Negative-mode lipids in cortex of female control mice from a microglial DGAT deletion study

Adult female mice without the human tau transgene received corn oil by gavage, the vehicle control for tamoxifen-induced deletion of DGAT1 and DGAT2 from microglia, and their cortex was profiled. The negative-mode panel targets phosphatidylserine, plasmalogen ethanolamine lipids, phosphatidylinositols, sulfatides, gangliosides, free fatty acids and bis(monoacylglycero)phosphate, a lipid of late endosomes and lysosomes.

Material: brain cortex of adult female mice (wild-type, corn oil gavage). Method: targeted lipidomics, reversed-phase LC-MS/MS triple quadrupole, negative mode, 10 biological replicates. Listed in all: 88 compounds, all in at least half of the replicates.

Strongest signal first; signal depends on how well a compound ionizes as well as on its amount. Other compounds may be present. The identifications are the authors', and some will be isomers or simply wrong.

* PS 18:0_22:6
* PS 18:0_18:1
* PE P-18:0/18:1
* PS 18:1_18:1
* PE P-18:0/20:4
* Oleic acid
* Palmitic acid
* PE P-16:0/22:4
* PI 18:0_20:4
* PS 18:0_20:4
* PE P-18:1/20:4
* SHexCer 18:1;O2/24:1
* Arachidonic acid
* PE P-18:0/22:6
* PE P-16:0/20:4
* PS 16:0_18:1
* PA 16:0_18:1
* PI 16:0_20:4
* PA 18:0_20:4
* PE P-16:0/22:6
* PA 18:1_18:1
* LPE 18:0
* PA 18:0_18:1
* PE P-18:1/22:6
* PG 16:0_18:1
* PE O-18:0/20:4
* BMP 22:6_22:6
* SHexCer 18:1;O2/24:1;O
* PS 16:0_22:6
* PS 22:6_22:6
* PE P-18:0/18:2
* SHexCer 18:1;O2/18:0
* BMP 18:1_18:1
* PG 18:0_18:1
* Palmitoleic acid
* PE O-16:0/22:6
* PE O-18:0/22:6
* PG 16:0_20:4
* PE O-16:0/20:4
* PI 16:0_22:6
* PI 18:0_22:6
* LPI 18:0
* PG 18:1_18:1
* PG 18:0_20:4
* LPE 16:0
* SHexCer 18:1;O2/24:0
* PS 16:0_20:4
* PI 18:0_18:1
* LPG 18:1
* PI 20:4_20:4
* GD1 d36:1
* Cholesterol sulfate
* PI 16:0_18:1
* DHA
* BMP 20:4_20:4
* LPI 16:0
* GM3 d36:1
* PI 18:1_18:1
* PE P-18:0/20:5
* LPG 16:0
* BMP 16:0_18:1
* PE P-16:0/20:5
* LPG 18:0
* CL 74:9
* CL 72:6
* CL 72:8
* EPA
* CL 72:7
* BMP 16:0_20:4
* Stearic acid
* BMP 18:0_20:4
* LPG 20:4
* CL 72:8;O2
* Hemi-BMP 22:6_22:6_16:0
* Hemi-BMP 18:1_18:1_16:0
* BMP 16:1_16:1
* Hemi-BMP 22:6_22:6_18:1
* PG 16:0_22:6
* GQ1b d36:1
* Hemi-BMP 22:6_22:6_18:0
* Hemi-BMP 22:6_22:6_22:6
* Linoleic acid
* GM3 34:1;O2
* Hemi-BMP 18:1_18:1_18:1
* GD3 d36:1
* LPG 22:6
* Hemi-BMP 18:1_18:1_18:0
* Hemi-BMP 20:4_20:4_16:0

Docosahexaenoyl phosphatidylserine PS 18:0_22:6 heads the list, with ethanolamine plasmalogens and the myelin sulfatide SHexCer 18:1;O2/24:1 also prominent. Free fatty acids can be released from membranes post mortem, so their ranks should be read cautiously.